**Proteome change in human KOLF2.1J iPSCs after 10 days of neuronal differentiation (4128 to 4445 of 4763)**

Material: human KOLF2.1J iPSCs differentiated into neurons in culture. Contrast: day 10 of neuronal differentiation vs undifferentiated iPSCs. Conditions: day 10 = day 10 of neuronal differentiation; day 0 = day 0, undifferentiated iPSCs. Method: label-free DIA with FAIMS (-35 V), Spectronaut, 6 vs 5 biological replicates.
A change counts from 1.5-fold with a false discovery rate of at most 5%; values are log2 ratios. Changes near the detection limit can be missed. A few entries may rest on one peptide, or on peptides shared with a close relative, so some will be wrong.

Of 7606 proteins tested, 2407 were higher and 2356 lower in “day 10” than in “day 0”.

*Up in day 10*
Phagosome assembly factor 1 (PHAF1): +0.9, 6/6 agree; BRISC complex subunit Abraxas 2 (ABRAXAS2): +0.9, 6/6 agree; UDP-glucose:glycoprotein glucosyltransferase 1 (UGGT1): +0.9, 6/6 agree; Actin-related protein 2/3 complex subunit 3 (ARPC3): +0.9, 6/6 agree; Lysophosphatidic acid receptor 2 (LPAR2): +0.9, 6/6 agree; F-box/LRR-repeat protein 4 (FBXL4): +0.9, 5/5 agree; Exocyst complex component 6B (EXOC6B): +0.9, 6/6 agree; Mitogen-activated protein kinase 1 (MAPK1): +0.9, 6/6 agree; Methylglutaconyl-CoA hydratase, mitochondrial (AUH): +0.9, 6/6 agree; E3 ubiquitin-protein ligase HECTD3 (HECTD3): +0.9, 6/6 agree; Tigger transposable element-derived protein 2 (TIGD2): +0.8, 6/6 agree; Peptidyl-tRNA hydrolase (PTRH1): +0.8, 6/6 agree; ATP-binding cassette sub-family D member 1 (ABCD1): +0.8, 6/6 agree; Methylmalonic aciduria type A protein, mitochondrial (MMAA): +0.8, 6/6 agree.
Histone H3.1 (H3C1/H3-3A/H3-4/…): +0.8, 6/6 agree; Protein NipSnap homolog 1 (NIPSNAP1): +0.8, 6/6 agree; Nurim (NRM): +0.8, 6/6 agree; ATP synthase mitochondrial F1 complex assembly factor 2 (ATPAF2): +0.8, 6/6 agree; Diphosphoinositol polyphosphate phosphohydrolase 3-alpha (NUDT10): +0.8, 6/6 agree; Engulfment and cell motility protein 2 (ELMO2): +0.8, 6/6 agree; Leucine zipper putative tumor suppressor 3 (LZTS3): +0.8, 6/6 agree; ATP-dependent RNA helicase DDX25 (DDX25): +0.8, 4/4 agree; Kinesin-like protein KIF3B (KIF3B): +0.8, 6/6 agree; Phosphomevalonate kinase (PMVK): +0.8, 6/6 agree; RNA-binding motif protein, X-linked 2 (RBMX2): +0.8, 5/5 agree; Mothers against decapentaplegic homolog 1 (SMAD1): +0.8, 6/6 agree; TSC22 domain family protein 1 (TSC22D1): +0.8, 6/6 agree; Glycogen phosphorylase, muscle form (PYGM): +0.8, 6/6 agree.
Rab5 GDP/GTP exchange factor (RABGEF1): +0.8, 6/6 agree; COP9 signalosome complex subunit 7b (COPS7B): +0.8, 6/6 agree; E3 ubiquitin-protein ligase makorin-1 (MKRN1): +0.8, 6/6 agree; Endoplasmic reticulum lectin 1 (ERLEC1): +0.8, 6/6 agree; Diacylglycerol O-acyltransferase 1 (DGAT1): +0.8, 6/6 agree; Endophilin-B1 (SH3GLB1): +0.8, 5/6 agree; Atlastin GTPase 2 (ATL2): +0.8, 6/6 agree; Cytohesin-2 (CYTH2): +0.8, 6/6 agree; Ubiquitin-conjugating enzyme E2 J1 (UBE2J1): +0.8, 6/6 agree; 3-hydroxyacyl-CoA dehydrogenase type-2 (HSD17B10): +0.8, 6/6 agree; Peroxisomal targeting signal 2 receptor (PEX7): +0.8, 3/3 agree; Ena/VASP-like protein (EVL): +0.8, 6/6 agree; 2-aminoethanethiol dioxygenase (ADO): +0.8, 6/6 agree; Deoxyguanosine kinase, mitochondrial (DGUOK): +0.8, 6/6 agree.
Transformer-2 protein homolog alpha (TRA2A): +0.8, 6/6 agree; Rapamycin-insensitive companion of mTOR (RICTOR): +0.8, 6/6 agree; RNA-binding protein MEX3A (MEX3A): +0.8, 6/6 agree; ER degradation-enhancing alpha-mannosidase-like protein 3 (EDEM3): +0.8, 6/6 agree; Tumor susceptibility gene 101 protein (TSG101): +0.8, 6/6 agree; Clathrin heavy chain 1 (CLTC): +0.8, 6/6 agree; Pannexin-1 (PANX1): +0.8, 6/6 agree; LIM domain kinase 1 (LIMK1): +0.8, 6/6 agree; Very low-density lipoprotein receptor (VLDLR): +0.8, 5/5 agree; Reticulocalbin-1 (RCN1): +0.8, 5/6 agree; RING-box protein 2 (RNF7): +0.8, 6/6 agree; Actin, alpha cardiac muscle 1 (ACTC1/ACTA1): +0.8, 6/6 agree; BTB/POZ domain-containing protein KCTD17 (KCTD17): +0.8, 4/4 agree; Dickkopf-related protein 3 (DKK3): +0.8, 6/6 agree.
Propionyl-CoA carboxylase beta chain, mitochondrial (PCCB): +0.8, 6/6 agree; TSC22 domain family protein 4 (TSC22D4): +0.8, 6/6 agree; Fructose-2,6-bisphosphatase TIGAR (TIGAR): +0.8, 6/6 agree; Dihydrolipoyl dehydrogenase, mitochondrial (DLD): +0.8, 6/6 agree; STARD3 N-terminal-like protein (STARD3NL): +0.8, 6/6 agree; Thymosin beta-10 (TMSB10): +0.8, 6/6 agree; Neuron navigator 1 (NAV1): +0.8, 6/6 agree; Cytochrome c oxidase subunit 6B1 (COX6B1): +0.8, 6/6 agree; H(+)/Cl(-) exchange transporter 3 (CLCN3): +0.8, 5/6 agree; Catalase (CAT): +0.8, 6/6 agree; E3 ubiquitin-protein ligase NRDP1 (RNF41): +0.8, 6/6 agree; Fucose-1-phosphate guanylyltransferase (FPGT): +0.8, 6/6 agree; Zinc finger protein 552 (ZNF552): +0.8, 5/5 agree; Guided entry of tail-anchored proteins factor 1 (GET1-SH3BGR): +0.8, 6/6 agree.
Serine/threonine-protein phosphatase 2A 55 kDa regulatory subunit B alpha isoform (PPP2R2A): +0.8, 6/6 agree; Ubiquitin-protein ligase E3A (UBE3A): +0.8, 6/6 agree; Transmembrane protein 200A (TMEM200A): +0.8, 6/6 agree; F-actin-capping protein subunit alpha-1 (CAPZA1): +0.8, 6/6 agree; Partitioning defective 6 homolog gamma (PARD6G): +0.8, 6/6 agree; Myocyte-specific enhancer factor 2C (MEF2C): +0.8, 5/5 agree; Chromodomain-helicase-DNA-binding protein 9 (CHD9): +0.8, 6/6 agree; A-kinase anchor protein 10, mitochondrial (AKAP10): +0.8, 6/6 agree; Heterogeneous nuclear ribonucleoprotein A1 (HNRNPA1): +0.8, 6/6 agree; Rab GTPase-activating protein 1-like (RABGAP1L): +0.8, 6/6 agree; Bargin (BARGIN): +0.8, 6/6 agree; DGAT1/2-independent enzyme synthesizing storage lipids (TMEM68): +0.8, 6/6 agree; Retroelement silencing factor 1 (RESF1): +0.8, 6/6 agree; Mitochondrial import receptor subunit TOM70 (TOMM70): +0.8, 6/6 agree.
RNA-binding protein Musashi homolog 2 (MSI2): +0.8, 6/6 agree; Beta-adrenergic receptor kinase 1 (GRK2): +0.8, 6/6 agree; Transcriptional adapter 2-beta (TADA2B): +0.8, 6/6 agree; Enhancer of polycomb homolog 2 (EPC2): +0.8, 4/4 agree; Rap guanine nucleotide exchange factor 1 (RAPGEF1): +0.8, 5/6 agree; C2 domain-containing protein 5 (C2CD5): +0.8, 6/6 agree; Vacuolar ATPase assembly protein VMA22 (VMA22): +0.8, 6/6 agree; NADH dehydrogenase [ubiquinone] 1 alpha subcomplex subunit 11 (NDUFA11): +0.8, 6/6 agree; N-alpha-acetyltransferase 80 (NAA80): +0.8, 6/6 agree; Cysteine/serine-rich nuclear protein 2 (CSRNP2): +0.8, 6/6 agree; Cyclic AMP-dependent transcription factor ATF-2 (ATF2): +0.8, 6/6 agree; Leukocyte receptor cluster member 9 (LENG9): +0.8, 6/6 agree; Histone-lysine N-methyltransferase SETMAR (SETMAR): +0.8, 6/6 agree; Protein FAM110A (FAM110A): +0.8, 5/5 agree.
Peptidyl-prolyl cis-trans isomerase FKBP7 (FKBP7): +0.8, 6/6 agree; Flotillin-2 (FLOT2): +0.8, 6/6 agree; Ras-related protein Rab-24 (RAB24): +0.8, 6/6 agree; Importin subunit alpha-5 (KPNA1): +0.8, 6/6 agree; Pleckstrin homology domain-containing family A member 8 (PLEKHA8): +0.8, 6/6 agree; Deubiquitinating protein VCPIP1 (VCPIP1): +0.8, 6/6 agree; Serine/threonine-protein phosphatase 2A 56 kDa regulatory subunit epsilon isoform (PPP2R5E): +0.8, 6/6 agree; Cytochrome c oxidase subunit 5B, mitochondrial (COX5B): +0.8, 6/6 agree; Mitochondrial glutathione transporter SLC25A40 (SLC25A40): +0.8, 6/6 agree; Magnesium-dependent phosphatase 1 (NEDD8-MDP1): +0.8, 6/6 agree; Exocyst complex component 3 (EXOC3): +0.8, 6/6 agree; Probable N-acetyltransferase 14 (NAT14): +0.8, 6/6 agree; Arginyl-tRNA--protein transferase 1 (ATE1): +0.8, 6/6 agree; Maleylacetoacetate isomerase (GSTZ1): +0.8, 6/6 agree.
Copper-transporting ATPase 2 (ATP7B): +0.8, 4/4 agree; Gamma-tubulin complex component 6 (TUBGCP6): +0.8, 6/6 agree; Tyrosine-protein phosphatase non-receptor type 23 (PTPN23): +0.8, 6/6 agree; Extended synaptotagmin-2 (ESYT2): +0.8, 6/6 agree; AP-4 complex subunit beta-1 (AP4B1): +0.8, 6/6 agree; Exocyst complex component 1 (EXOC1): +0.8, 6/6 agree; Methylcrotonoyl-CoA carboxylase subunit alpha, mitochondrial (MCCC1): +0.8, 6/6 agree; Kinesin-like protein KIF20B (KIF20B): +0.8, 6/6 agree; Activin receptor type-2A (ACVR2A): +0.8, 6/6 agree; Glycogen [starch] synthase, muscle (GYS1): +0.8, 6/6 agree; Ephrin-B1 (EFNB1): +0.8, 6/6 agree; DNL-type zinc finger protein (DNLZ): +0.8, 6/6 agree; Protein TMED8 (TMED8): +0.8, 6/6 agree; Protein DOP1A (DOP1A): +0.8, 6/6 agree.
Ankyrin repeat and IBR domain-containing protein 1 (ANKIB1): +0.8, 6/6 agree; Small ribosomal subunit protein uS14m (MRPS14): +0.8, 6/6 agree; E3 ubiquitin-protein ligase RNF123 (RNF123): +0.8, 6/6 agree; Lysosomal protective protein (CTSA): +0.8, 6/6 agree; Kelch repeat and BTB domain-containing protein 6 (KBTBD6): +0.8, 6/6 agree; Zinc finger protein 420 (ZNF420): +0.8, 6/6 agree; WASH complex subunit 5 (WASHC5): +0.8, 6/6 agree; Secernin-3 (SCRN3): +0.8, 6/6 agree; RNA-binding protein RO60 (RO60): +0.8, 6/6 agree; Alanyl-tRNA editing protein Aarsd1 (AARSD1): +0.8, 6/6 agree; Cytoskeleton-associated protein 4 (CKAP4): +0.8, 6/6 agree; Vacuolar protein sorting-associated protein 41 homolog (VPS41): +0.8, 6/6 agree; Vacuolar protein sorting-associated protein 26A (VPS26A): +0.8, 6/6 agree; Kynurenine/alpha-aminoadipate aminotransferase, mitochondrial (AADAT): +0.8, 6/6 agree.
ACTN4: +0.8, 6/6 agree; Polycomb group RING finger protein 3 (PCGF3): +0.8, 6/6 agree; 2-oxoadipate dehydrogenase complex component E1 (DHTKD1): +0.8, 6/6 agree; Protein MTSS 2 (MTSS2): +0.8, 6/6 agree; Fatty acid-binding protein, heart (FABP3): +0.8, 5/6 agree; Transmembrane reductase CYB561D2 (CYB561D2): +0.8, 6/6 agree; GPI-anchor transamidase component GPAA1 (GPAA1): +0.8, 6/6 agree; Phosphatidylinositol 4,5-bisphosphate 3-kinase catalytic subunit delta isoform (PIK3CD): +0.8, 6/6 agree; KH domain-containing, RNA-binding, signal transduction-associated protein 3 (KHDRBS3): +0.7, 6/6 agree; DCN1-like protein 3 (DCUN1D3): +0.7, 6/6 agree; WASH complex subunit 4 (WASHC4): +0.7, 6/6 agree; Protein LRATD2 (LRATD2): +0.7, 5/5 agree; Secretory carrier-associated membrane protein 3 (SCAMP3): +0.7, 6/6 agree; Serine/threonine-protein phosphatase 2A 56 kDa regulatory subunit gamma isoform (PPP2R5C): +0.7, 6/6 agree.
Cerebral cavernous malformations 2 protein (CCM2): +0.7, 6/6 agree; Opioid growth factor receptor (OGFR): +0.7, 6/6 agree; Rab proteins geranylgeranyltransferase component A 2 (CHML): +0.7, 6/6 agree; Asparaginyl-tRNA synthetase (NARS2): +0.7, 5/6 agree; Spermatogenesis-defective protein 39 homolog (VIPAS39): +0.7, 6/6 agree.

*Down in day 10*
Signal recognition particle subunit SRP54 (SRP54): -0.7, 6/6 agree; Large ribosomal subunit protein mL64 (GADD45GIP1): -0.7, 6/6 agree; Gamma-adducin (ADD3): -0.7, 6/6 agree; Alpha-enolase (ENO1): -0.7, 6/6 agree; rRNA methyltransferase 3, mitochondrial (MRM3): -0.7, 6/6 agree; Methionine adenosyltransferase 2 subunit beta (MAT2B): -0.7, 6/6 agree; U2 small nuclear ribonucleoprotein A' (SNRPA1): -0.7, 6/6 agree; E3 ubiquitin-protein ligase RING2 (RNF2): -0.7, 6/6 agree; Leukotriene A-4 hydrolase (LTA4H): -0.7, 6/6 agree; Ataxin-7-like protein 3 (ATXN7L3): -0.7, 6/6 agree; Eukaryotic translation initiation factor 4E type 2 (EIF4E2): -0.7, 6/6 agree; RNA-binding protein 25 (RBM25): -0.7, 6/6 agree; Splicing factor 3A subunit 1 (SF3A1): -0.7, 6/6 agree; Histone-lysine N-methyltransferase 2D (KMT2D): -0.7, 6/6 agree; Tudor domain-containing protein 3 (TDRD3): -0.7, 6/6 agree; Conserved oligomeric Golgi complex subunit 5 (COG5): -0.7, 6/6 agree; Guanine nucleotide-binding protein G(t) subunit alpha-3 (GNAT3): -0.7, 6/6 agree.
XK-related protein 8 (XKR8): -0.7, 6/6 agree; Apoptosis-stimulating of p53 protein 2 (TP53BP2): -0.7, 6/6 agree; Protein arginine N-methyltransferase 3 (PRMT3): -0.7, 6/6 agree; ATP-dependent DNA helicase Q1 (RECQL): -0.7, 6/6 agree; BTB/POZ domain-containing protein KCTD6 (KCTD6): -0.7, 3/3 agree; Ras-related protein Rab-15 (RAB15): -0.7, 6/6 agree; UPF0690 protein C1orf52 (C1orf52): -0.7, 6/6 agree; RNA-binding protein 45 (RBM45): -0.7, 6/6 agree; Regulator of nonsense transcripts 3B (UPF3B): -0.7, 6/6 agree; Nuclear pore complex protein Nup214 (NUP214): -0.7, 6/6 agree; Mediator of RNA polymerase II transcription subunit 24 (MED24): -0.7, 6/6 agree; Nucleoporin Nup43 (NUP43): -0.7, 6/6 agree; Gamma-tubulin complex component 5 (TUBGCP5): -0.7, 6/6 agree; Cytochrome P450 20A1 (CYP20A1): -0.7, 6/6 agree; Ubiquitin associated protein 2 like (UBAP2L): -0.7, 6/6 agree; Zinc finger-containing ubiquitin peptidase 1 (ZUP1): -0.7, 6/6 agree; Remodeling and spacing factor 1 (RSF1): -0.7, 6/6 agree.
SNW domain-containing protein 1 (SNW1): -0.7, 6/6 agree; B-cell CLL/lymphoma 7 protein family member C (BCL7C): -0.7, 6/6 agree; GATOR2 complex protein MIOS (MIOS): -0.7, 6/6 agree; Biorientation of chromosomes in cell division protein 1-like 1 (BOD1L1): -0.7, 6/6 agree; Glutamine--tRNA ligase (QARS1): -0.7, 6/6 agree; TBC1 domain family member 22A (TBC1D22A): -0.7, 6/6 agree; NLR family member X1 (NLRX1): -0.7, 6/6 agree; Actin-related protein 8 (ACTR8): -0.7, 6/6 agree; Protein disulfide-isomerase A4 (PDIA4): -0.7, 6/6 agree; Nuclear migration protein nudC (NUDC): -0.7, 6/6 agree; Caprin-1 (CAPRIN1): -0.7, 6/6 agree; SAC3 domain-containing protein 1 (SAC3D1): -0.7, 5/6 agree; Exosome complex component MTR3 (EXOSC6): -0.7, 6/6 agree; Periodic tryptophan protein 1 homolog (PWP1): -0.7, 6/6 agree; Nucleoporin NUP188 (NUP188): -0.7, 6/6 agree; Poly [ADP-ribose] polymerase 1 (PARP1): -0.7, 6/6 agree; Ribonuclease P protein subunit p40 (RPP40): -0.7, 6/6 agree.
Mitofusin-1 (MFN1): -0.7, 6/6 agree; Adenosine deaminase (ADA): -0.7, 6/6 agree; Leucine-rich repeat and WD repeat-containing protein 1 (LRWD1): -0.7, 6/6 agree; Rho GTPase-activating protein 1 (ARHGAP1): -0.7, 6/6 agree; 1-acylglycerol-3-phosphate O-acyltransferase ABHD5 (ABHD5): -0.7, 6/6 agree; Protein FAM234A (FAM234A): -0.7, 6/6 agree; Nucleoprotein TPR (TPR): -0.7, 6/6 agree; Cryptochrome-1 (CRY1): -0.7, 6/6 agree; Poly(ADP-ribose) glycohydrolase (PARG): -0.7, 6/6 agree; SIN3-HDAC complex-associated factor (SINHCAF): -0.7, 6/6 agree; Dolichyl-diphosphooligosaccharide--protein glycosyltransferase subunit MAGT1 (MAGT1): -0.7, 6/6 agree; Large ribosomal subunit protein eL14 (RPL14): -0.7, 6/6 agree; Negative elongation factor A (NELFA): -0.7, 6/6 agree; Probable ATP-dependent RNA helicase DHX40 (DHX40): -0.7, 6/6 agree; Ubiquitin-conjugating enzyme E2 G1 (UBE2G1): -0.7, 6/6 agree; BOS complex subunit NOMO3 (NOMO3/NOMO2): -0.7, 6/6 agree; Cleavage and polyadenylation specificity factor subunit 1 (CPSF1): -0.7, 6/6 agree.
Transient receptor potential cation channel subfamily M member 7 (TRPM7): -0.7, 4/4 agree; cAMP-dependent protein kinase type I-alpha regulatory subunit (PRKAR1A): -0.7, 6/6 agree; WW domain-binding protein 11 (WBP11): -0.7, 6/6 agree; Rho GTPase-activating protein 12 (ARHGAP12): -0.7, 6/6 agree; Leucine zipper transcription factor-like protein 1 (LZTFL1): -0.7, 6/6 agree; Arginine/serine-rich coiled-coil protein 2 (RSRC2): -0.7, 6/6 agree; Transketolase (TKT): -0.7, 6/6 agree; Mediator of RNA polymerase II transcription subunit 27 (MED27): -0.7, 6/6 agree; Protein cholesin (CHLSN): -0.7, 6/6 agree; Cyclin-dependent kinase 8 (CDK8): -0.7, 6/6 agree; Protein Hook homolog 2 (HOOK2): -0.7, 6/6 agree; Proline/serine-rich coiled-coil protein 1 (PSRC1): -0.7, 6/6 agree; Zinc finger protein 668 (ZNF668): -0.7, 6/6 agree; Serine/threonine-protein kinase 11-interacting protein (STK11IP): -0.7, 5/6 agree; Proline-, glutamic acid- and leucine-rich protein 1 (PELP1): -0.7, 6/6 agree; Noelin-2 (OLFM2): -0.7, 5/5 agree; Mitogen-activated protein kinase kinase kinase 7 (MAP3K7): -0.7, 6/6 agree.
F-box/LRR-repeat protein 12 (FBXL12): -0.7, 6/6 agree; Regulator of nonsense transcripts 2 (UPF2): -0.7, 6/6 agree; Zinc finger protein 317 (ZNF317): -0.7, 5/5 agree; G-protein coupled receptor family C group 5 member B (GPRC5B): -0.7, 6/6 agree; Testis-specific Y-encoded-like protein 5 (TSPYL5): -0.7, 6/6 agree; Small nuclear ribonucleoprotein F (SNRPF): -0.7, 6/6 agree; Pleckstrin homology-like domain family B member 1 (PHLDB1): -0.7, 6/6 agree; Paired amphipathic helix protein Sin3a (SIN3A): -0.7, 6/6 agree; Flavin reductase (NADPH) (BLVRB): -0.7, 5/6 agree; Serine/threonine-protein kinase WNK1 (WNK1): -0.7, 6/6 agree; Serine/threonine-protein kinase VRK1 (VRK1): -0.7, 5/6 agree; Ubiquitin-conjugating enzyme E2 H (UBE2H): -0.7, 6/6 agree; Mitogen-activated protein kinase 9 (MAPK9): -0.7, 5/5 agree; Complement component 1 Q subcomponent-binding protein, mitochondrial (C1QBP): -0.7, 6/6 agree; Methylosome protein WDR77 (WDR77): -0.7, 6/6 agree; TGF-beta-activated kinase 1 and MAP3K7-binding protein 2 (TAB2): -0.7, 6/6 agree; Actin-binding LIM protein 1 (ABLIM1): -0.7, 6/6 agree.
Regulatory factor X-associated protein (RFXAP): -0.7, 6/6 agree; Sorbitol dehydrogenase (SORD): -0.7, 6/6 agree; Pyrroline-5-carboxylate reductase 2 (PYCR2): -0.7, 6/6 agree; Ornithine aminotransferase, mitochondrial (OAT): -0.7, 6/6 agree; S-phase kinase-associated protein 1 (SKP1): -0.7, 6/6 agree; Splicing factor 1 (SF1): -0.7, 6/6 agree; Plectin (PLEC): -0.7, 6/6 agree; Acetoacetyl-CoA synthetase (AACS): -0.7, 6/6 agree; Spermidine synthase (SRM): -0.7, 6/6 agree; Platelet-activating factor acetylhydrolase 2, cytoplasmic (PAFAH2): -0.7, 6/6 agree; Rho guanine nucleotide exchange factor 2 (ARHGEF2): -0.7, 6/6 agree; Chromodomain Y-like protein (CDYL): -0.7, 6/6 agree; Histone demethylase UTY (UTY): -0.7, 6/6 agree; Cell cycle checkpoint protein RAD17 (RAD17): -0.7, 6/6 agree; Delta-1-pyrroline-5-carboxylate synthase (ALDH18A1): -0.7, 6/6 agree; rRNA-processing protein FCF1 homolog (FCF1): -0.7, 6/6 agree; Small ribosomal subunit protein eS27 (RPS27): -0.7, 6/6 agree.
Nuclear pore complex protein Nup93 (NUP93): -0.7, 6/6 agree; Bifunctional polynucleotide phosphatase/kinase (PNKP): -0.7, 6/6 agree; Transmembrane emp24 domain-containing protein 1 (TMED1): -0.7, 6/6 agree; Protein Hikeshi (HIKESHI): -0.7, 6/6 agree; Zinc finger protein 639 (ZNF639): -0.7, 6/6 agree; Heat shock 70 kDa protein 4 (HSPA4): -0.7, 6/6 agree; Protein MEMO1 (MEMO1): -0.7, 5/6 agree; FH2 domain-containing protein 1 (FHDC1): -0.7, 6/6 agree; Wolframin (WFS1): -0.7, 5/6 agree; Eukaryotic translation initiation factor 4E transporter (EIF4ENIF1): -0.7, 6/6 agree; KICSTOR complex protein SZT2 (SZT2): -0.7, 5/5 agree; General transcription factor 3C polypeptide 6 (GTF3C6): -0.7, 2/2 agree; Probable ATP-dependent RNA helicase DDX6 (DDX6): -0.7, 6/6 agree; Death-inducer obliterator 1 (DIDO1): -0.7, 6/6 agree; Activating signal cointegrator 1 complex subunit 1 (ASCC1): -0.7, 5/6 agree; La-related protein 1 (LARP1): -0.7, 6/6 agree; Endothelial differentiation-related factor 1 (EDF1): -0.7, 6/6 agree.
A-kinase anchor protein 17A (AKAP17A): -0.7, 6/6 agree; DNA repair protein complementing XP-C cells (XPC): -0.7, 6/6 agree; KAT8 regulatory NSL complex subunit 2 (KANSL2): -0.7, 6/6 agree; RuvB-like 1 (RUVBL1): -0.7, 6/6 agree; Torsin-1B (TOR1B): -0.7, 6/6 agree; Vacuolar protein sorting-associated protein 72 homolog (VPS72): -0.7, 6/6 agree; Dynamin-binding protein (DNMBP): -0.7, 6/6 agree; c-Myc-binding protein (MYCBP): -0.7, 4/4 agree; Small ribosomal subunit protein mS40 (MRPS18B): -0.7, 6/6 agree; Annexin A7 (ANXA7): -0.7, 6/6 agree; Zinc finger protein ubi-d4 (DPF2): -0.7, 6/6 agree; Chromodomain-helicase-DNA-binding protein 7 (CHD7): -0.7, 6/6 agree; Pre-mRNA-processing factor 40 homolog A (PRPF40A): -0.7, 5/6 agree; Period circadian protein homolog 1 (PER1): -0.7, 5/5 agree; Importin subunit beta-1 (KPNB1): -0.7, 6/6 agree; Histone acetyltransferase KAT7 (KAT7): -0.7, 6/6 agree; U1 small nuclear ribonucleoprotein A (SNRPA): -0.7, 6/6 agree.
Protein O-GlcNAcase (OGA): -0.7, 6/6 agree; Semaphorin-3F (SEMA3F): -0.7, 2/2 agree; Protein N-terminal asparagine amidohydrolase (NTAN1): -0.7, 6/6 agree; Phosphatidylinositol-3,5-bisphosphate 3-phosphatase MTMR8 (MTMR8): -0.7, 4/4 agree; Small ubiquitin-related modifier 1 (SUMO1): -0.7, 6/6 agree; Testis-expressed protein 10 (TEX10): -0.7, 6/6 agree.